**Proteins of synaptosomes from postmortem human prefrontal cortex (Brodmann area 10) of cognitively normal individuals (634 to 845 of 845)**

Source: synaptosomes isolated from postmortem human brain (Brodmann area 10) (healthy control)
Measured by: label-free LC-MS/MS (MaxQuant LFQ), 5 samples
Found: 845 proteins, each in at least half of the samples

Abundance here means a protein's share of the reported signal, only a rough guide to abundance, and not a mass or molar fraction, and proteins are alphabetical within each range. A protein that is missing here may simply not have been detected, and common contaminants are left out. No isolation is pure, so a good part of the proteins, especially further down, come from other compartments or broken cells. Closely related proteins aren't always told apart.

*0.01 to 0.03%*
gene	name	known_location
ABI2	Abl interactor 2	cytoplasm and nucleus
ACSL3	Fatty acid CoA ligase Acsl3	mitochondrion and peroxisome
AHCYL2	Adenosylhomocysteinase 3	cytoplasm and microsome
AK1	Adenylate kinase isoenzyme 1	cytoplasm
ALDH5A1	Succinate-semialdehyde dehydrogenase, mitochondrial	mitochondrion
ANLN	Anillin	nucleus and cytoplasm
ARFGAP1	ADP-ribosylation factor GTPase-activating protein 1	cytoplasm and Golgi
ARHGEF7	Rho guanine nucleotide exchange factor 7	cell junction and focal adhesion
ASS1	Argininosuccinate synthase	cytoplasm and cytosol
ATIC	Bifunctional purine biosynthesis protein ATIC	cytoplasm and cytosol
ATP5F1D	ATP synthase F(1) complex subunit delta, mitochondrial	mitochondrion
ATP5PD	ATP synthase peripheral stalk subunit d, mitochondrial	mitochondrion
ATP6V0A1	V-type proton ATPase 116 kDa subunit a 1	cytoplasmic vesicle and clathrin-coated vesicle membrane
BCR	Breakpoint cluster region protein	postsynaptic density and cell projection
C2CD2L	Phospholipid transfer protein C2CD2L	endoplasmic reticulum and cell membrane
CADM1	Cell adhesion molecule 1	cell membrane and synapse
CAMK1D	Calcium/calmodulin-dependent protein kinase type 1D	cytoplasm and nucleus
CAMKK1	Calcium/calmodulin-dependent protein kinase kinase 1	cytoplasm and nucleus
CAPNS1	Calpain small subunit 1	cytoplasm and cell membrane
CAPRIN1	Caprin-1	cytoplasm and cytoplasmic ribonucleoprotein granule
CAPZB	F-actin-capping protein subunit beta	cytoplasm and cytoskeleton
CHDH	Choline dehydrogenase, mitochondrial	mitochondrion
CKAP5	Cytoskeleton-associated protein 5	cytoplasm and cytoskeleton
CLASP2	CLIP-associating protein 2	cytoplasm and cytoskeleton
CNTN2	Contactin-2	cell membrane
CRACDL	CRACD-like protein	
CRYL1	Lambda-crystallin homolog	cytoplasm
CSNK2A1/CSNK2A3	Casein kinase II subunit alpha	nucleus
CTNND2	Catenin delta-2	nucleus and cell junction
CYRIA	CYFIP-related Rac1 interactor A	membrane
DGLUCY	D-glutamate cyclase, mitochondrial	mitochondrion
ECH1	Delta(3,5)-Delta(2,4)-dienoyl-CoA isomerase, mitochondrial	mitochondrion and peroxisome
EPN1	Epsin-1	cytoplasm and cell membrane
FARP1	FERM, ARHGEF and pleckstrin domain-containing protein 1	cell membrane and synapse
FASN	Fatty acid synthase	cytoplasm and melanosome
GANAB	Neutral alpha-glucosidase AB	endoplasmic reticulum and Golgi
GNA13	Guanine nucleotide-binding protein subunit alpha-13	cell membrane and melanosome
GNL1	Guanine nucleotide-binding protein-like 1	
GPRIN1	G protein-regulated inducer of neurite outgrowth 1	cell membrane and cell projection
GRIPAP1	GRIP1-associated protein 1	early endosome membrane and recycling endosome membrane
GSK3A	Glycogen synthase kinase-3 alpha	
HAGH	Hydroxyacylglutathione hydrolase, mitochondrial	mitochondrion and cytoplasm
HNRNPA1	Heterogeneous nuclear ribonucleoprotein A1	nucleus and cytoplasm
HNRNPA3	Heterogeneous nuclear ribonucleoprotein A3	nucleus
HNRNPH2/HNRNPH1	Heterogeneous nuclear ribonucleoprotein H2	nucleus and nucleoplasm
HSDL2	Hydroxysteroid dehydrogenase-like protein 2	peroxisome and mitochondrion
HSPA4L	Heat shock 70 kDa protein 4L	cytoplasm and nucleus
IARS2	Isoleucine--tRNA ligase, mitochondrial	mitochondrion
ICAM5	Intercellular adhesion molecule 5	membrane
IPO5	Importin-5	cytoplasm and nucleus
KGD4	Alpha-ketoglutarate dehydrogenase component 4	mitochondrion
KIAA0513	Uncharacterized protein KIAA0513	cytoplasm
KIAA1549L	UPF0606 protein KIAA1549L	membrane
KIF2A	Kinesin-like protein KIF2A	cytoplasm and cytoskeleton
KIF5C	Kinesin heavy chain isoform 5C	cytoplasm and cytoskeleton
KLC1	Kinesin light chain 1	cell projection and growth cone
LARP1	La-related protein 1	cytoplasm and cytoplasmic granule
LASP1	LIM and SH3 domain protein 1	cytoplasm and cell cortex
LIN7A	Protein lin-7 homolog A	cell membrane and basolateral cell membrane
MAPRE3	Microtubule-associated protein RP/EB family member 3	cytoplasm and cytoskeleton
MYH14	Myosin-14	
NAPA	Alpha-soluble NSF attachment protein	cell membrane
NDUFS4	NADH dehydrogenase [ubiquinone] iron-sulfur protein 4, mitochondrial	mitochondrion
NHERF1	Na(+)/H(+) exchange regulatory cofactor NHE-RF1	cytoplasm and apical cell membrane
NSFL1C	NSFL1 cofactor p47	nucleus and Golgi
OXR1	Oxidation resistance protein 1	mitochondrion
PACS1	Phosphofurin acidic cluster sorting protein 1	Golgi
PCLO	Protein piccolo	presynaptic active zone
PDCD6	Programmed cell death protein 6	endoplasmic reticulum and cytoplasmic vesicle
PEX14	Peroxisomal membrane protein PEX14	peroxisome
PIP4K2C	Phosphatidylinositol 5-phosphate 4-kinase type-2 gamma	endoplasmic reticulum and cytoplasm
PPP1CB/PPP1CA	Serine/threonine-protein phosphatase PP1-beta catalytic subunit	cytoplasm and nucleus
PPP1R9B	Neurabin-2	cytoplasm and cytoskeleton
PPP2R2A	Serine/threonine-protein phosphatase 2A 55 kDa regulatory subunit B alpha isoform	
PREPL	Prolyl endopeptidase-like	cytoplasm and cytosol
PRKACA	cAMP-dependent protein kinase catalytic subunit alpha	cytoplasm and cell membrane
PRKACB	cAMP-dependent protein kinase catalytic subunit beta	cytoplasm and cell membrane
PRKAR1A	cAMP-dependent protein kinase type I-alpha regulatory subunit	cell membrane
PRKAR2A	cAMP-dependent protein kinase type II-alpha regulatory subunit	cytoplasm and cell membrane
PSMD14	26S proteasome non-ATPase regulatory subunit 14	
PSMD6	26S proteasome non-ATPase regulatory subunit 6	
PTGES3	Prostaglandin E synthase 3	cytoplasm
PTK2B	Protein-tyrosine kinase 2-beta	cytoplasm and perinuclear region
PYGM	Glycogen phosphorylase, muscle form	
RAB4B	Ras-related protein Rab-4B	cell membrane and early endosome membrane
RIC8A	Chaperone Ric-8A	cytoplasm and cell cortex
RNF187	E3 ubiquitin-protein ligase RNF187	cytoplasm and nucleus
RPL11	Large ribosomal subunit protein uL5	nucleus and nucleolus
RPL13	Large ribosomal subunit protein eL13	cytoplasm
RPL8	Large ribosomal subunit protein uL2	cytoplasm
RPS14	Small ribosomal subunit protein uS11	cytoplasm and nucleus
RPS20	Small ribosomal subunit protein uS10	cytoplasm
RPS4X	Small ribosomal subunit protein eS4, X isoform	cytoplasm and nucleus
SBF1	Myotubularin-related protein 5	
SCAMP5	Secretory carrier-associated membrane protein 5	cell membrane and Golgi
SDHA	Succinate dehydrogenase [ubiquinone] flavoprotein subunit, mitochondrial	mitochondrion
SDHB	Succinate dehydrogenase [ubiquinone] iron-sulfur subunit, mitochondrial	mitochondrion
SET/SETSIP	Protein SET	cytoplasm and cytosol
SFXN3	Sideroflexin-3	mitochondrion
SGIP1	SH3-containing GRB2-like protein 3-interacting protein 1	membrane and clathrin-coated pit
SHANK3	SH3 and multiple ankyrin repeat domains protein 3	cytoplasm and postsynaptic density
SLC16A1	Monocarboxylate transporter 1	cell membrane and basolateral cell membrane
SLC3A2	Amino acid transporter heavy chain SLC3A2	apical cell membrane and cell membrane
SLC6A17	Sodium-dependent neutral amino acid transporter SLC6A17	cytoplasmic vesicle and secretory vesicle
SLC6A7	Sodium-dependent proline transporter	synaptic cell membrane
SNPH	Syntaphilin	membrane and synapse
SNX6	Sorting nexin-6	early endosome and early endosome membrane
SPART	Spartin	cytoplasm and midbody
SRGAP3	SLIT-ROBO Rho GTPase-activating protein 3	
STOML2	Stomatin-like protein 2, mitochondrial	cell membrane and mitochondrion
TBC1D10B	TBC1 domain family member 10B	cytoplasm and cell membrane
TBCB	Tubulin-folding cofactor B	cytoplasm and cytoskeleton
TF	Serotransferrin	secreted
TIMM9	Mitochondrial import inner membrane translocase subunit Tim9	mitochondrion
TNC	Tenascin	secreted and extracellular space
TRAP1	Heat shock protein 75 kDa, mitochondrial	mitochondrion
TUBA8	Tubulin alpha-8 chain	cytoplasm and cytoskeleton
TXNL1	Thioredoxin-like protein 1	cytoplasm and nucleus
UBB	Ubiquitin-60S ribosomal protein L40	
UBE2O	(E3-independent) E2 ubiquitin-conjugating enzyme	cytoplasm and nucleus
USO1	General vesicular transport factor p115	cytoplasm and cytosol
VTA1	Vacuolar protein sorting-associated protein VTA1 homolog	cytoplasm and endosome membrane

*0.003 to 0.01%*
gene_name	description	known_location
ACAA2	3-ketoacyl-CoA thiolase, mitochondrial	mitochondrion
ACADVL	Very long-chain specific acyl-CoA dehydrogenase, mitochondrial	mitochondrion
AGAP2	Arf-GAP with GTPase, ANK repeat and PH domain-containing protein 2	cytoplasm and nucleus
ALDH1L1	Cytosolic 10-formyltetrahydrofolate dehydrogenase	cytoplasm and cytosol
AMER2	APC membrane recruitment protein 2	cell membrane
ANXA5	Annexin A5	
AP3M2	AP-3 complex subunit mu-2	Golgi and cytoplasmic vesicle membrane
APPL1	DCC-interacting protein 13-alpha	early endosome membrane and nucleus
ARCN1	Coatomer subunit delta	cytoplasm and Golgi
ATP6V1F	V-type proton ATPase subunit F	cytoplasmic vesicle and secretory vesicle
BAG6	Large proline-rich protein BAG6	cytoplasm and cytosol
CADPS	Calcium-dependent secretion activator 1	synapse and cytoplasmic vesicle
CDC42BPB	Serine/threonine-protein kinase MRCK beta	cytoplasm and cell membrane
CDK5	Cyclin-dependent kinase 5	cytoplasm and nucleus
CLASP1	CLIP-associating protein 1	cytoplasm and cytoskeleton
CLIP2	CAP-Gly domain-containing linker protein 2	cytoplasm and cytoskeleton
CNKSR2	Connector enhancer of kinase suppressor of ras 2	cytoplasm and membrane
COASY	Bifunctional coenzyme A synthase	cytoplasm and mitochondrion
CSE1L	Exportin-2	cytoplasm and nucleus
DBNL	Drebrin-like protein	cytoplasm and cytoskeleton
DIRAS2	GTP-binding protein Di-Ras2	cell membrane
DLG2	Disks large homolog 2	cell membrane and postsynaptic density
DMTN	Dematin	cytoplasm and cytosol
DNAJB4	DnaJ homolog subfamily B member 4	cytoplasm and cell membrane
ENPP6	Glycerophosphocholine cholinephosphodiesterase ENPP6	cell membrane
EXOC8	Exocyst complex component 8	cytoplasm and perinuclear region
FGA	Fibrinogen alpha chain	secreted
FGG	Fibrinogen gamma chain	secreted
FLOT2	Flotillin-2	cell membrane and membrane
FN3K	Fructosamine-3-kinase	
GABBR2	Gamma-aminobutyric acid type B receptor subunit 2	cell membrane and postsynaptic cell membrane
GLUL	Glutamine synthetase	cytoplasm and cytosol
GPHN	Gephyrin	postsynaptic cell membrane and cell membrane
GPR158	Metabotropic glycine receptor	cell membrane and postsynaptic cell membrane
GPS1	COP9 signalosome complex subunit 1	cytoplasm and nucleus
HEBP1	Heme-binding protein 1	cytoplasm
HIP1R	Huntingtin-interacting protein 1-related protein	cytoplasm and perinuclear region
HNRNPD	Heterogeneous nuclear ribonucleoprotein D0	nucleus and cytoplasm
HNRNPL	Heterogeneous nuclear ribonucleoprotein L	nucleus and nucleoplasm
IQSEC1	IQ motif and SEC7 domain-containing protein 1	cytoplasm and nucleus
IQSEC2	IQ motif and SEC7 domain-containing protein 2	cytoplasm
LGI3	Leucine-rich repeat LGI family member 3	secreted and cytoplasmic vesicle
MAGI2	Membrane-associated guanylate kinase, WW and PDZ domain-containing protein 2	cytoplasm and late endosome
MAOB	Amine oxidase [flavin-containing] B	mitochondrion
MAP1S	Microtubule-associated protein 1S	nucleus and cytoplasm
MARK2	Serine/threonine-protein kinase MARK2	cell membrane and cytoplasm
MRTFB	Myocardin-related transcription factor B	nucleus
MT-CO2	Cytochrome c oxidase subunit 2	mitochondrion
MTCL3/MTCL2/MTCL1	Microtubule cross-linking factor 3	membrane
MYO1D	Unconventional myosin-Id	cytoplasm and perikaryon
NDUFA4	Cytochrome c oxidase subunit NDUFA4	mitochondrion
NDUFB10	NADH dehydrogenase [ubiquinone] 1 beta subcomplex subunit 10	mitochondrion
NGEF	Ephexin-1	cytoplasm and membrane
OLA1	Obg-like ATPase 1	cytoplasm and nucleus
OPTN	Optineurin	cytoplasm and perinuclear region
PANK4	4'-phosphopantetheine phosphatase	cytoplasm
PCCA	Propionyl-CoA carboxylase alpha chain, mitochondrial	mitochondrion
PDE1B	Dual specificity calcium/calmodulin-dependent 3',5'-cyclic nucleotide phosphodiesterase 1B	cytoplasm and cytosol
PFDN5	Prefoldin subunit 5	nucleus and cytoplasm
PHYHIP	Phytanoyl-CoA hydroxylase-interacting protein	
PHYHIPL	Phytanoyl-CoA hydroxylase-interacting protein-like	
PICK1	PRKCA-binding protein	cytoplasm and perinuclear region
PLIN3	Perilipin-3	lipid droplet and endosome membrane
PSAP	Prosaposin	lysosome and secreted
PSMD1	26S proteasome non-ATPase regulatory subunit 1	
RAB22A	Ras-related protein Rab-22A	endosome membrane and cell membrane
RAP1GDS1	Rap1 GTPase-GDP dissociation stimulator 1	cytoplasm and cytosol
RASGRF2	Ras-specific guanine nucleotide-releasing factor 2	cytoplasm and cell membrane
RDX	Radixin	cell membrane and cytoplasm
ROCK2	Rho-associated protein kinase 2	cytoplasm and cell membrane
RPL15	Large ribosomal subunit protein eL15	cytoplasm
RPLP2/RPLP1	Large ribosomal subunit protein P2	
RYR2	Ryanodine receptor 2	
SCRN1	Secernin-1	cytoplasm
SLC44A1	Choline transporter-like protein 1	cell membrane and mitochondrion
STRAP	Serine-threonine kinase receptor-associated protein	cytoplasm and nucleus
STX7	Syntaxin-7	early endosome membrane
SYT7	Synaptotagmin-7	cell membrane and presynaptic cell membrane
TJP2	Tight junction protein ZO-2	
UBQLN1	Ubiquilin-1	cytoplasm and nucleus
UQCRC2	Cytochrome b-c1 complex subunit 2, mitochondrial	mitochondrion
WASL	Actin nucleation-promoting factor WASL	cytoplasm and cytoskeleton
XRCC5	X-ray repair cross-complementing protein 5	nucleus and nucleolus

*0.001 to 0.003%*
gene	name	known_location
ACSF2	Medium-chain acyl-CoA ligase ACSF2, mitochondrial	mitochondrion
CHGB	Secretogranin-1	secreted
FAM171B	Protein FAM171B	cytoplasmic granule and membrane
GPI	Glucose-6-phosphate isomerase	cytoplasm and secreted
PDHX	Pyruvate dehydrogenase protein X component, mitochondrial	mitochondrion
RBSN	Rabenosyn-5	cell membrane and early endosome membrane
VPS50	Syndetin	recycling endosome and membrane